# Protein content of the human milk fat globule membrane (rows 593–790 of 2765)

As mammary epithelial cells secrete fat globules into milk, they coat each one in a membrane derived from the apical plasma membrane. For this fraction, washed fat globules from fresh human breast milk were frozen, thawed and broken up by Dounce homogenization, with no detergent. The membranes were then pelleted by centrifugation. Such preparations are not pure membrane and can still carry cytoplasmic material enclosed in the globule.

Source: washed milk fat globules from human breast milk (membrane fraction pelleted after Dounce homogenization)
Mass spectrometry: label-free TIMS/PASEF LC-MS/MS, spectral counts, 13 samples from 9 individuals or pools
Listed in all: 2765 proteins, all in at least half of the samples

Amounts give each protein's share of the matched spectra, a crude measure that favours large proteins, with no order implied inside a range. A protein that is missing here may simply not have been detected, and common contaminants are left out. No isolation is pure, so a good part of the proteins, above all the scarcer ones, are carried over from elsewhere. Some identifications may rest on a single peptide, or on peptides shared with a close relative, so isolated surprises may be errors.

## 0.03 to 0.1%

| symbol | name | usual location |
| --- | --- | --- |
| AARS1 | Alanine--tRNA ligase, cytoplasmic | cytoplasm and nucleus |
| ABCD1 | ATP-binding cassette sub-family D member 1 | peroxisome and mitochondrion |
| ADGRE5 | Adhesion G protein-coupled receptor E5 | cell membrane and secreted |
| ALDH1A3 | Retinaldehyde dehydrogenase 3 | cytoplasm |
| ALG2 | Alpha-1,3/1,6-mannosyltransferase ALG2 | endoplasmic reticulum |
| AMY1B/AMY1C | Alpha-amylase 1B | secreted |
| ANO10 | Anoctamin-10 | cell membrane |
| ANXA7 | Annexin A7 |  |
| AP1B1 | AP-1 complex subunit beta-1 | Golgi and cytoplasmic vesicle |
| APOH | Beta-2-glycoprotein 1 | secreted |
| ARHGDIA | Rho GDP-dissociation inhibitor 1 | cytoplasm |
| B2M | Beta-2-microglobulin | secreted and cell surface |
| CAPZA2 | F-actin-capping protein subunit alpha-2 |  |
| CDK5RAP3 | CDK5 regulatory subunit-associated protein 3 | endoplasmic reticulum and cytoplasm |
| COPE | Coatomer subunit epsilon | cytoplasm and Golgi |
| CORO1B | Coronin-1B | cytoplasm and cytoskeleton |
| CRABP1 | Cellular retinoic acid-binding protein 1 | cytoplasm |
| CSTB | Cystatin-B | cytoplasm and nucleus |
| CYP20A1 | Cytochrome P450 20A1 | membrane |
| DDX1 | ATP-dependent RNA helicase DDX1 | nucleus and cytoplasm |
| DDX3X | ATP-dependent RNA helicase DDX3X | cell membrane and nucleus |
| DYNC1LI2 | Cytoplasmic dynein 1 light intermediate chain 2 | cytoplasm and cytoskeleton |
| EIF3F | Eukaryotic translation initiation factor 3 subunit F | cytoplasm |
| ELAPOR1 | Endosome/lysosome-associated apoptosis and autophagy regulator 1 | cell membrane and late endosome membrane |
| ELOVL1 | Very long chain fatty acid elongase 1 | endoplasmic reticulum |
| EPCAM | Epithelial cell adhesion molecule | lateral cell membrane and cell junction |
| F7 | Coagulation factor VII | secreted |
| FABP7 | Fatty acid-binding protein, brain | cytoplasm |
| FAM120A | Constitutive coactivator of PPAR-gamma-like protein 1 | cytoplasm and cell membrane |
| FARSA | Phenylalanine--tRNA ligase alpha subunit | cytoplasm |
| GART | Trifunctional purine biosynthetic protein adenosine-3 |  |
| GC | Vitamin D-binding protein | secreted |
| GFUS | GDP-L-fucose synthase |  |
| GMPPA | Mannose-1-phosphate guanylyltransferase regulatory subunit alpha | cytoplasm |
| GNA15 | Guanine nucleotide-binding protein subunit alpha-15 |  |
| HTATIP2 | Protein HTATIP2 | cytoplasm |
| IL6ST | Interleukin-6 receptor subunit beta | cell membrane and secreted |
| KARS1 | Lysine--tRNA ligase | cytoplasm and cytosol |
| KDELR1 | ER lumen protein-retaining receptor 1 | Golgi and cytoplasmic vesicle |
| KRT7 | Keratin, type II cytoskeletal 7 | cytoplasm |
| LIPE | Hormone-sensitive lipase | cell membrane and membrane |
| LRATD2 | Protein LRATD2 |  |
| LTA4H | Leukotriene A-4 hydrolase | cytoplasm |
| MDH1 | Malate dehydrogenase, cytoplasmic | cytoplasm and cytosol |
| MDH2 | Malate dehydrogenase, mitochondrial | mitochondrion |
| MSMO1 | Methylsterol monooxygenase 1 | endoplasmic reticulum |
| ODR4 | Protein odr-4 homolog | membrane |
| OSBPL2 | Oxysterol-binding protein-related protein 2 | cytoplasm and cytosol |
| OTUB1 | Ubiquitin thioesterase OTUB1 | cytoplasm |
| PACSIN3 | Protein kinase C and casein kinase substrate in neurons protein 3 | cytoplasm and cell membrane |
| PHB1 | Prohibitin 1 | mitochondrion and nucleus |
| PLEC | Plectin | cytoplasm and cytoskeleton |
| PLXNA4 | Plexin-A4 | cell membrane |
| PSMB3 | Proteasome subunit beta type-3 | cytoplasm and nucleus |
| PSMC5 | 26S proteasome regulatory subunit 8 | cytoplasm and nucleus |
| PSMD12 | 26S proteasome non-ATPase regulatory subunit 12 |  |
| RAB6D | Ras-related protein Rab-6D |  |
| RPL10A | Large ribosomal subunit protein uL1 | cytoplasm |
| RPL15 | Large ribosomal subunit protein eL15 | cytoplasm |
| RPLP2 | Large ribosomal subunit protein P2 |  |
| RPS15 | Small ribosomal subunit protein uS19 | cytoplasm |
| RPS16 | Small ribosomal subunit protein uS9 | cytoplasm and nucleus |
| RPS17 | Small ribosomal subunit protein eS17 | cytoplasm and nucleus |
| RPS24 | Small ribosomal subunit protein eS24 | cytoplasm and nucleus |
| RSPRY1 | RING finger and SPRY domain-containing protein 1 | secreted |
| RTRAF | RNA transcription, translation and transport factor protein | nucleus and cytoplasm |
| SCARB2 | Lysosome membrane protein 2 | lysosome |
| SCFD1 | Sec1 family domain-containing protein 1 | cytoplasm and endoplasmic reticulum |
| SDCBP | Syntenin-1 | cell junction and focal adhesion |
| SERPINA1 | Alpha-1-antitrypsin | secreted and endoplasmic reticulum |
| SFN | 14-3-3 protein sigma | cytoplasm and nucleus |
| SLC28A3 | Solute carrier family 28 member 3 | cell membrane and endoplasmic reticulum |
| SNAP29 | Synaptosomal-associated protein 29 | cytoplasm and Golgi |
| SRP54 | Signal recognition particle subunit SRP54 | nucleus and cytoplasm |
| SRP68 | Signal recognition particle subunit SRP68 | cytoplasm and nucleus |
| SURF4 | Surfeit locus protein 4 | endoplasmic reticulum and Golgi |
| SYNCRIP | Heterogeneous nuclear ribonucleoprotein Q | cytoplasm and microsome |
| SYTL4 | Synaptotagmin-like protein 4 | membrane and cell membrane |
| TBC1D8B | TBC1 domain family member 8B | cytoplasm and cytosol |
| TLN1 | Talin-1 | cell projection and ruffle membrane |
| TMED9 | Transmembrane emp24 domain-containing protein 9 | endoplasmic reticulum and Golgi |
| TMEM43 | Transmembrane protein 43 | endoplasmic reticulum and nucleus |
| TMPRSS2 | Transmembrane protease serine 2 | cell membrane and secreted |
| TOLLIP | Toll-interacting protein | cytoplasm and endosome |
| TRAM1 | Translocating chain-associated membrane protein 1 | endoplasmic reticulum |
| TRPM4 | Transient receptor potential cation channel subfamily M member 4 | cell membrane and endoplasmic reticulum |
| TWF2 | Twinfilin-2 | cytoplasm and cytoskeleton |
| UQCRC1 | Cytochrome b-c1 complex subunit 1, mitochondrial | mitochondrion |
| UQCRC2 | Cytochrome b-c1 complex subunit 2, mitochondrial | mitochondrion |
| USP5 | Ubiquitin carboxyl-terminal hydrolase 5 | cytoplasm and stress granule |
| VTN | Vitronectin | secreted and extracellular space |
| YWHAH | 14-3-3 protein eta |  |
| ZC3HAV1 | Zinc finger CCCH-type antiviral protein 1 | cytoplasm and nucleus |

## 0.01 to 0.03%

| gene name | protein name | usual location |
| --- | --- | --- |
| AACS | Acetoacetyl-CoA synthetase | cytoplasm and cytosol |
| ABRACL | Costars family protein ABRACL |  |
| AGPAT4 | 1-acyl-sn-glycerol-3-phosphate acyltransferase delta | endoplasmic reticulum |
| AKR7A2 | Aflatoxin B1 aldehyde reductase member 2 | mitochondrion and Golgi |
| ALDH1A1 | Aldehyde dehydrogenase 1A1 | cytoplasm and cytosol |
| ANXA11 | Annexin A11 | cytoplasm and melanosome |
| ANXA3 | Annexin A3 |  |
| APOBR | Apolipoprotein B receptor | cell membrane |
| APOD | Apolipoprotein D | secreted |
| ARPC2 | Actin-related protein 2/3 complex subunit 2 | cytoplasm and cytoskeleton |
| ATP13A1 | Endoplasmic reticulum transmembrane helix translocase | endoplasmic reticulum |
| ATP5PB | ATP synthase peripheral stalk subunit b, mitochondrial | mitochondrion |
| ATP9A | Probable phospholipid-transporting ATPase IIA | early endosome membrane and recycling endosome membrane |
| C4BPA | C4b-binding protein alpha chain | secreted |
| CAND1 | Cullin-associated NEDD8-dissociated protein 1 | cytoplasm and nucleus |
| CANT1 | Soluble calcium-activated nucleotidase 1 | endoplasmic reticulum and Golgi |
| CARMIL1 | F-actin-uncapping protein LRRC16A | cytoplasm and cytoskeleton |
| CASP3 | Caspase-3 | cytoplasm |
| CHMP6 | Charged multivesicular body protein 6 | endomembrane system and endosome membrane |
| CLPTM1 | Putative lipid scramblase CLPTM1 | membrane |
| CNTFR | Ciliary neurotrophic factor receptor subunit alpha | cell membrane |
| COASY | Bifunctional coenzyme A synthase | cytoplasm and mitochondrion |
| CORIN | Atrial natriuretic peptide-converting enzyme | cell membrane and secreted |
| CPNE2 | Copine-2 | cytoplasm and nucleus |
| CRYAB | Alpha-crystallin B chain | cytoplasm and nucleus |
| CSRP1 | Cysteine and glycine-rich protein 1 | nucleus |
| CYFIP1 | Cytoplasmic FMR1-interacting protein 1 | cytoplasm and perinuclear region |
| CYP51A1 | Lanosterol 14-alpha demethylase | endoplasmic reticulum and microsome membrane |
| DDT | D-dopachrome decarboxylase | cytoplasm |
| DNAJB11 | DnaJ homolog subfamily B member 11 | endoplasmic reticulum |
| DNAJB2 | DnaJ homolog subfamily B member 2 | cytoplasm and nucleus |
| DNAJC5 | DnaJ homolog subfamily C member 5 | cytoplasm and cytosol |
| DRG1 | Developmentally-regulated GTP-binding protein 1 | nucleus and cytoplasm |
| EIF5B | Eukaryotic translation initiation factor 5B | cytoplasm |
| ESD | S-formylglutathione hydrolase | cytoplasm and cytoplasmic vesicle |
| ESYT2 | Extended synaptotagmin-2 | cell membrane and endoplasmic reticulum |
| GALK1 | Galactokinase |  |
| GMPPB | Mannose-1-phosphate guanylyltransferase catalytic subunit beta | cytoplasm |
| HM13 | Signal peptide peptidase | endoplasmic reticulum and membrane |
| IGLC3 | Immunoglobulin lambda constant 3 | secreted and cell membrane |
| IQGAP2 | Ras GTPase-activating-like protein IQGAP2 |  |
| LAMP1 | Lysosome-associated membrane glycoprotein 1 | lysosome and endosome membrane |
| LANCL2 | LanC-like protein 2 | nucleus and cytoplasm |
| LGALS3BP | Galectin-3-binding protein | secreted and extracellular space |
| LPO | Lactoperoxidase | secreted and cytoplasm |
| LYPLA1 | Acyl-protein thioesterase 1 | cytoplasm and cell membrane |
| MESD | LRP chaperone MESD | endoplasmic reticulum |
| MEST | Mesoderm-specific transcript homolog protein | endoplasmic reticulum |
| MPDU1 | Mannose-P-dolichol utilization defect 1 protein | membrane |
| MTMR12 | Myotubularin-related protein 12 | cytoplasm and sarcoplasmic reticulum |
| MYO1E | Unconventional myosin-Ie | cytoplasm and cytoskeleton |
| NAP1L1 | Nucleosome assembly protein 1-like 1 | nucleus and melanosome |
| NCKAP1 | Nck-associated protein 1 | cell membrane and cell projection |
| OSTF1 | Osteoclast-stimulating factor 1 | cytoplasm |
| P0DOX5 | Immunoglobulin gamma-1 heavy chain | secreted and cell membrane |
| PDCD4 | Programmed cell death protein 4 | nucleus and cytoplasm |
| PDZK1IP1 | PDZK1-interacting protein 1 | apical cell membrane |
| PEX14 | Peroxisomal membrane protein PEX14 | peroxisome |
| PHB2 | Prohibitin-2 | mitochondrion and cytoplasm |
| PHPT1 | 14 kDa phosphohistidine phosphatase | cytoplasm |
| PLD2 | Phospholipase D2 | cell membrane |
| PLIN5 | Perilipin-5 | lipid droplet and cytoplasm |
| PPP2CA | Serine/threonine-protein phosphatase 2A catalytic subunit alpha isoform | cytoplasm and nucleus |
| PRSS8 | Prostasin | cell membrane and secreted |
| PSEN1 | Presenilin-1 | endoplasmic reticulum and Golgi |
| PSMA2 | Proteasome subunit alpha type-2 | cytoplasm and nucleus |
| PSMB8 | Proteasome subunit beta type-8 | cytoplasm and nucleus |
| RAB6A | Ras-related protein Rab-6A | Golgi and cytoplasmic vesicle |
| RAB8A | Ras-related protein Rab-8A | cell membrane and Golgi |
| RASSF2 | Ras association domain-containing protein 2 | nucleus and cytoplasm |
| RBM47 | RNA-binding protein 47 | nucleus and cytoplasm |
| RPL14 | Large ribosomal subunit protein eL14 | cytoplasm |
| RPL23 | Large ribosomal subunit protein uL14 | cytoplasm |
| RPL9 | Large ribosomal subunit protein uL6 | cytoplasm |
| RPS18 | Small ribosomal subunit protein uS13 | cytoplasm |
| RTN4 | Reticulon-4 | endoplasmic reticulum and cell membrane |
| RUVBL1 | RuvB-like 1 | nucleus and nucleoplasm |
| SCFD2 | Sec1 family domain-containing protein 2 |  |
| SEC11A | Signal peptidase complex catalytic subunit SEC11A | endoplasmic reticulum |
| SEC31A | Protein transport protein Sec31A | cytoplasm and cytoplasmic vesicle |
| SERPINA3 | Alpha-1-antichymotrypsin | secreted |
| SERPINB6 | Serpin B6 | cytoplasm |
| SERPINC1 | Antithrombin-III | secreted and extracellular space |
| SHMT1 | Serine hydroxymethyltransferase, cytosolic | cytoplasm |
| SIGMAR1 | Sigma non-opioid intracellular receptor 1 | nucleus and cytoplasmic vesicle |
| SLC25A3 | Solute carrier family 25 member 3 | mitochondrion |
| SNX6 | Sorting nexin-6 | early endosome and early endosome membrane |
| SNX9 | Sorting nexin-9 | cytoplasmic vesicle membrane and cell membrane |
| SQSTM1 | Sequestosome-1 | cytoplasmic vesicle and autophagosome |
| STRAP | Serine-threonine kinase receptor-associated protein | cytoplasm and nucleus |
| TAOK3 | Serine/threonine-protein kinase TAO3 | cytoplasm and cell membrane |
| TBC1D8 | TBC1 domain family member 8 |  |
| TM9SF4 | Transmembrane 9 superfamily member 4 | membrane and Golgi |
| TMEM171 | Transmembrane protein 171 | membrane |
| TMX3 | Protein disulfide-isomerase TMX3 | endoplasmic reticulum |
| TPM4 | Tropomyosin alpha-4 chain | cytoplasm and cytoskeleton |
| TPT1 | Translationally-controlled tumor protein | cytoplasm |
| TRIM16 | Tripartite motif-containing protein 16 | cytoplasm |
| TSG101 | Tumor susceptibility gene 101 protein | cytoplasm and early endosome membrane |
| TUBB6 | Tubulin beta-6 chain | cytoplasm and cytoskeleton |
| UBE2G2 | Ubiquitin-conjugating enzyme E2 G2 | endoplasmic reticulum and lipid droplet |
| UBXN4 | UBX domain-containing protein 4 | endoplasmic reticulum and nucleus |
| USP9X | Ubiquitin carboxyl-terminal hydrolase 9X | cytoplasm and cytosol |
| VAPB | Vesicle-associated membrane protein-associated protein B/C | endoplasmic reticulum |
| VPS29 | Vacuolar protein sorting-associated protein 29 | cytoplasm and membrane |